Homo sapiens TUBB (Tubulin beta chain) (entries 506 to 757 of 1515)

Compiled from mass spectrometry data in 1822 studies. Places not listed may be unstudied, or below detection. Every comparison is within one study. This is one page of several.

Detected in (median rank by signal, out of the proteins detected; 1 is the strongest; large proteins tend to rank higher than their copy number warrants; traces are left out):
OV231 cells [#130 of 7200 (1 study)]
SEM cells [#140 of 8100 (1 study)]
BT-20 cells [#120 of 6000 (2 studies, 33 to 210)]
retina [#99 of 4100 (2 studies, 11 to 190)]
PEO1 cells [#120 of 6300 (1 study)]
granulosa cells [#98 of 4000 (4 studies, 57 to 120)]
gastric cancer cell lines [#140 of 7500 (1 study)]
alveolar type 2 epithelial cells [#80 of 2600 (1 study)]
HMEC-1 cells [#91 of 3300 (1 study)]
SCC13 cells [#100 of 4400 (1 study)]
iPSC-derived cardioids [#110 of 4600 (1 study)]
HBEC3-KT cells [#110 of 4600 (1 study)]
UMRC-2 cells [#78 of 2400 (1 study)]
articular chondrocytes [#100 of 4000 (2 studies, 47 to 150)]
GP2d cells [#130 of 6200 (1 study)]
small intestine epithelium [#48 of 890 (1 study)]
kidney tubules [#110 of 5000 (1 study)]
MDA-MB-435 cells [#73 of 2000 (1 study)]
bone marrow plasma cells [#100 of 3900 (1 study)]
interventricular septum [#120 of 5400 (1 study)]
peripheral blood AML blasts [#120 of 5500 (1 study)]
dental pulp [#48 of 870 (1 study)]
platelets [#91 of 3100 (7 studies, 27 to 330)]
MDA-MB-436 cells [#66 of 1600 (1 study)]
DKFZ-BT66 cells [#120 of 5700 (1 study)]
brainstem [#100 of 4000 (1 study)]
SK-N-BE(2) cells (Homo sapiens with Human alphaherpesvirus 3) [#120 of 5600 (1 study)]
esophageal epithelium [#83 of 2500 (1 study)]
differentiated neural progenitor cells [#130 of 5900 (1 study)]
patient-derived glioblastoma cells [#110 of 4100 (1 study)]
vertebra bone marrow [#120 of 5400 (1 study)]
CFPAC-1 cells [#81 of 2300 (1 study)]
microglia [#140 of 7200 (1 study)]
Caco-2 cells [#120 of 4500 (7 studies, 7 to 430)]
bronchial epithelial cells (Homo sapiens with Severe acute respiratory syndrome coronavirus 2) [#130 of 5400 (1 study)]
DAOY cells [#130 of 5900 (2 studies, 11 to 260)]
gingival crevicular fluid (Homo sapiens with microbial community) [#86 of 2500 (1 study)]
DKFZ-BT40 cells [#130 of 5600 (1 study)]
podocytes [#90 of 2700 (2 studies, 24 to 160)]
CA1 region of hippocampus [#130 of 5300 (1 study)]
foreskin fibroblasts [#96 of 3000 (3 studies, 37 to 1800)]
SUIT-2 cells [#88 of 2500 (1 study)]
memory T cells [#130 of 5500 (1 study)]
SW48 cells [#100 of 3400 (1 study)]
Huh7 cells (Homo sapiens with Poliovirus) [#77 of 1800 (1 study)]
enteroids [#140 of 6300 (1 study)]
OE33 cells [#120 of 4600 (2 studies, 120 to 130)]
VCaP cells [#150 of 6300 (2 studies, 110 to 180)]
C1R cells [#87 of 2200 (1 study)]
H1944 cells [#95 of 2700 (1 study)]
thoracic aorta [#150 of 6800 (1 study)]
bronchial epithelial cells (Homo sapiens with Severe acute respiratory syndrome-related coronavirus) [#140 of 5400 (1 study)]
macrophages [#110 of 3600 (2 studies, 47 to 180)]
umbilical artery [#42 of 500 (1 study)]
Huh7 cells (Homo sapiens with Zika virus) [#81 of 1800 (1 study)]
lung [#100 of 2900 (10 studies, middle half 55 to 180)]
HEK293T cells (Homo sapiens with Severe acute respiratory syndrome coronavirus 2) [#140 of 5200 (1 study)]
bronchial epithelial cells [#120 of 3700 (3 studies, 25 to 500)]
low-density neutrophils [#110 of 3200 (1 study)]
amnion [#89 of 2100 (1 study)]
PL45 cells [#97 of 2500 (1 study)]
aortic valve [#120 of 3800 (1 study)]
skin [#85 of 1900 (16 studies, middle half 48 to 180)]
Hs 766T cells [#100 of 2700 (1 study)]
RH36 cells [#130 of 4300 (1 study)]
skin organoid epidermis [#160 of 7100 (1 study)]
breast lobules [#59 of 900 (1 study)]
LM2 cells [#170 of 7400 (1 study)]
prostate [#99 of 2500 (5 studies, 61 to 230)]
BJ-5ta cells [#160 of 6400 (1 study)]
mobilized peripheral blood CD34+ cells [#180 of 8300 (1 study)]
rectal cancer [#120 of 4000 (1 study)]
alveoli [#74 of 1400 (1 study)]
N/TERT keratinocytes [#140 of 4700 (1 study)]
embryonic stem cells [#170 of 7200 (5 studies, 27 to 2000)]
WI-38 cells [#100 of 2500 (1 study)]
naive B cells [#110 of 3300 (2 studies, 67 to 160)]
temporal cortex [#140 of 4800 (2 studies, 17 to 260)]
colon [#130 of 4300 (8 studies, middle half 100 to 200)]
hippocampus [#130 of 4100 (4 studies, 68 to 340)]
glomeruli [#50 of 610 (4 studies, 43 to 140)]
vertebral bone marrow [#56 of 760 (1 study)]
regulatory T cells [#110 of 3100 (1 study)]
JSQ-3 cells [#120 of 3300 (1 study)]
MDA-MB-231-LM2 cells [#150 of 5600 (1 study)]
SU.86.86 cells [#180 of 7900 (1 study)]
low-grade serous ovarian cancer cells [#120 of 3400 (1 study)]
MKN45 cells [#100 of 2400 (1 study)]
gastric tumor tissue immune cells [#83 of 1600 (1 study)]
HPDE cells [#100 of 2500 (1 study)]
glioblastoma stem cells [#110 of 2900 (2 studies, 58 to 170)]
CD34+ hematopoietic stem/progenitor cells [#170 of 7000 (1 study)]
blood [#120 of 3400 (1 study)]
A673 cells [#160 of 5900 (2 studies, 32 to 290)]
HaCaT cells [#96 of 2100 (9 studies, middle half 51 to 220)]
BT-474 cells [#160 of 5800 (4 studies, 15 to 920)]
WM239A cells [#180 of 7200 (1 study)]
intestinal epithelial cell monolayers [#160 of 5500 (1 study)]
tooth dentine [#23 of 120 (1 study)]
intracellular in epithelial cells (Pseudomonas aeruginosa with Homo sapiens) [#140 of 4200 (1 study)]
tumor interstitial fluid [#79 of 1400 (2 studies, 51 to 110)]
iPSC-derived neuronal cells [#190 of 7600 (1 study)]
appendix [#97 of 2000 (1 study)]
pelvis [#160 of 5400 (1 study)]
Caco-2 cells (Homo sapiens with Severe acute respiratory syndrome coronavirus 2) [#150 of 5100 (4 studies, 19 to 410)]
RKO cells [#160 of 5600 (8 studies, middle half 98 to 460)]
bone marrow leukemic blasts [#100 of 2200 (1 study)]
carotid atherosclerotic plaque [#120 of 3000 (2 studies, 58 to 180)]
perirhinal cortex [#150 of 4900 (1 study)]
LNCaP AI cells [#180 of 6700 (1 study)]
adipose-derived mesenchymal stromal cells [#17 of 57 (1 study)]
gingiva [#86 of 1400 (1 study)]
medulla-derived Silk-Ovarioids [#55 of 580 (1 study)]
pancreatic duct-like organoids [#160 of 5200 (2 studies, 36 to 290)]
bile duct [#120 of 2800 (2 studies, 110 to 130)]
nasal mucosa [#110 of 2400 (2 studies, 76 to 150)]
brain microvascular endothelial cells [#160 of 4900 (5 studies, 8 to 210)]
QH cells [#140 of 3500 (1 study)]
stratum corneum [#140 of 3500 (1 study)]
AsPC-1 cells [#150 of 4000 (3 studies, 64 to 150)]
chronic lymphocytic leukemia cells [#140 of 3800 (3 studies, 110 to 250)]
HFFF2 cells [#190 of 6700 (1 study)]
2102Ep cells [#130 of 3200 (1 study)]
proximal colon [#94 of 1600 (1 study)]
substantia nigra [#140 of 3200 (4 studies, 27 to 220)]
induced hepatocytes [#180 of 5900 (1 study)]
C3A cells [#140 of 3400 (1 study)]
mammary xenograft tumor (Homo sapiens with Mus musculus) [#220 of 8100 (1 study)]
breast cell lines [#120 of 2300 (1 study)]
A549 cells (Homo sapiens with Severe acute respiratory syndrome coronavirus 2) [#160 of 4100 (4 studies, 48 to 2100)]
Huh-7 Lunet cells [#130 of 2700 (1 study)]
THP-1 macrophages [#170 of 4800 (10 studies, middle half 79 to 280)]
urothelial tumoroids [#150 of 3800 (1 study)]
pancreatic ductal adenocarcinoma cells [#94 of 1400 (1 study)]
ARPE-19 cells [#200 of 6600 (2 studies, 43 to 360)]
pancreatic stroma [#110 of 2000 (1 study)]
monocytes (Homo sapiens with Zika virus) [#140 of 2800 (1 study)]
colorectal cancer organoids [#170 of 4600 (4 studies, 26 to 610)]
LS1034 cells [#230 of 7900 (1 study)]
honeycomb cyst airway [#150 of 3500 (1 study)]
SCC61 cells [#150 of 3300 (1 study)]
conventional CD4+ T cells [#140 of 3000 (1 study)]
gingival epithelial cells [#89 of 1100 (1 study)]
kidney stone [#53 of 400 (1 study)]
pancreatic tumor [#240 of 8200 (2 studies, 150 to 330)]
right atrial appendage [#170 of 3900 (1 study)]
cortex-derived Silk-Ovarioids [#65 of 580 (1 study)]
distal colon [#110 of 1600 (1 study)]
HEK293A cells [#180 of 4400 (1 study)]
HCC827 cells [#180 of 4500 (2 studies, 16 to 350)]
urothelial tumor cells [#170 of 3700 (1 study)]
adrenal medulla [#140 of 2400 (1 study)]
cerebral cortex [#190 of 4600 (6 studies, 19 to 650)]
NUGC cells [#130 of 2200 (1 study)]
motor cortex [#150 of 3000 (1 study)]
aortic smooth muscle cells [#200 of 5300 (1 study)]
peripheral nerve [#59 of 450 (1 study)]
hepatocyte spheroids [#160 of 3200 (3 studies, 140 to 580)]
pancreatic stellate cells [#140 of 2600 (2 studies, 71 to 220)]
AMO-1 cells [#180 of 3900 (2 studies, 16 to 340)]
blood neutrophils [#180 of 4000 (7 studies, 91 to 850)]
OCI cells [#150 of 2900 (1 study)]
A549-hACE2 cells (Homo sapiens with Severe acute respiratory syndrome coronavirus 2) [#230 of 6700 (1 study)]
LUHMES cells [#200 of 4700 (2 studies, 18 to 370)]
lymphoblastoid cells [#170 of 3600 (2 studies, 8 to 340)]
VL-17A cells [#230 of 6100 (1 study)]
pelvis bone marrow [#220 of 5500 (1 study)]
A549-hACE2 cells [#240 of 6700 (1 study)]
spleen [#170 of 3200 (1 study)]
proximal tubular epithelial cells [#240 of 6400 (1 study)]
Patu-T cells [#160 of 2800 (1 study)]
CD3+ T cells [#160 of 3100 (1 study)]
epidermis [#130 of 1900 (5 studies, 43 to 240)]
293T cells [#220 of 5400 (2 studies, 110 to 330)]
SK-N-SH cells (Homo sapiens with Severe acute respiratory syndrome coronavirus 2) [#200 of 4600 (1 study)]
hepatocyte-like cells [#170 of 3300 (1 study)]
primary hepatocytes [#210 of 4900 (3 studies, 160 to 320)]
HFFF2 cells (Homo sapiens with Human betaherpesvirus 5) [#250 of 6800 (1 study)]
umbilical cord blood [#140 of 2200 (1 study)]
infrarenal aorta [#150 of 2300 (1 study)]
SiHa cells (Homo sapiens with Human papillomavirus type 16) [#190 of 3900 (1 study)]
pancreatic islets [#210 of 4700 (3 studies, 20 to 1500)]
coronary artery [#93 of 880 (1 study)]
Capan-2 cells [#190 of 3700 (2 studies, 94 to 290)]
naive T cells [#230 of 5400 (1 study)]
Expi293F cells [#180 of 3400 (1 study)]
HFFF-TERT fibroblasts (Homo sapiens with human cytomegalovirus) [#240 of 5800 (1 study)]
3D intestinal model (Homo sapiens with Entamoeba histolytica) [#110 of 1200 (1 study)]
testicular peritubular cells [#110 of 1200 (1 study)]
3D intestinal model [#110 of 1100 (1 study)]
frontal cortex [#190 of 3500 (6 studies, 18 to 1100)]
MCF7-TR cells [#120 of 1300 (1 study)]
iPSC-derived neural cells [#300 of 8300 (1 study)]
cerebellum [#200 of 3700 (5 studies, 12 to 280)]
SUIT-2.028 cells [#140 of 1700 (1 study)]
liver [#230 of 4700 (21 studies, middle half 150 to 310)]
ascending colon [#160 of 2300 (1 study)]
gastric tumor stroma [#130 of 1500 (1 study)]
SF188 cells [#180 of 2800 (1 study)]
Hs 578T cells [#260 of 5600 (2 studies, 24 to 490)]
HPAF-II cells [#210 of 3800 (2 studies, 160 to 270)]
myocardium [#180 of 2800 (1 study)]
HK-2 cells (Homo sapiens with Severe acute respiratory syndrome coronavirus 2) [#230 of 4300 (1 study)]
lung airway cells [#130 of 1500 (1 study)]
skin-derived mast cells [#220 of 4100 (1 study)]
pluripotent stem cells [#260 of 5600 (1 study)]
urinary bladder [#190 of 3100 (2 studies, 53 to 340)]
seminal vesicle [#150 of 1800 (1 study)]
prefrontal cortex [#140 of 1600 (3 studies, 63 to 560)]
intestine [#170 of 2400 (2 studies, 23 to 320)]
AC16 cells (Homo sapiens with Severe acute respiratory syndrome coronavirus 2) [#240 of 4400 (1 study)]
anus [#180 of 2600 (1 study)]
prostate cancer organoids [#310 of 7100 (1 study)]
synovial fibroblasts [#130 of 1300 (2 studies, 15 to 240)]
dermis [#180 of 2300 (3 studies, 56 to 310)]
A-498 cells [#320 of 7400 (1 study)]
Huh7 cells (Homo sapiens with Dengue virus) [#160 of 1800 (1 study)]
abdominal aorta [#96 of 600 (1 study)]
293T cells (Homo sapiens with Severe acute respiratory syndrome coronavirus 2) [#340 of 7600 (1 study)]
epiretinal membrane [#140 of 1200 (1 study)]
liver microtissues [#150 of 1300 (1 study)]
olfactory mucosa [#240 of 3300 (1 study)]
articular cartilage [#100 of 630 (3 studies, 90 to 160)]
small airway [#210 of 2600 (1 study)]
vertebral bone [#77 of 360 (1 study)]
exhaled breath condensate (Homo sapiens with Mycobacterium tuberculosis) [#64 of 240 (1 study)]
tumor-associated macrophages [#280 of 4700 (2 studies, 22 to 540)]
gastric tumor tissue [#160 of 1500 (1 study)]
BxPC-3 cells [#220 of 2800 (4 studies, 12 to 350)]
jaw bone [#57 of 190 (1 study)]
fibroblasts (Homo sapiens with human cytomegalovirus) [#340 of 6600 (1 study)]
kidney [#220 of 2700 (10 studies, middle half 59 to 330)]
white blood cells [#190 of 2100 (2 studies, 47 to 340)]
air-liquid interface bronchial epithelial cultures (Homo sapiens with Rhinovirus C) [#180 of 1900 (1 study)]
cortical plate [#220 of 2600 (1 study)]
temporal artery [#280 of 4200 (1 study)]
hCMEC/D3 cells [#320 of 5500 (2 studies, 11 to 620)]
ReN-derived astrocytes [#210 of 2300 (1 study)]
trophoblast stem cells [#280 of 4400 (1 study)]
bone marrow-derived mesenchymal stromal cells [#110 of 650 (1 study)]
dermal interstitial fluid [#160 of 1300 (1 study)]
blastocyst [#340 of 5800 (1 study)]
HSC-6 cells [#250 of 3200 (1 study)]
subcutaneous adipose tissue [#250 of 3100 (4 studies, 200 to 320)]
cerebral thrombus [#100 of 530 (1 study)]
carotid artery [#160 of 1300 (2 studies, 74 to 250)]
KYSE-270 cells [#420 of 8300 (1 study)]
HBLAK cells [#230 of 2400 (1 study)]
soleus muscle [#320 of 4700 (2 studies, 160 to 480)]
esophagus [#250 of 2800 (6 studies, 58 to 690)]
placenta [#190 of 1600 (3 studies, 80 to 280)]
terminal ileum [#190 of 1500 (1 study)]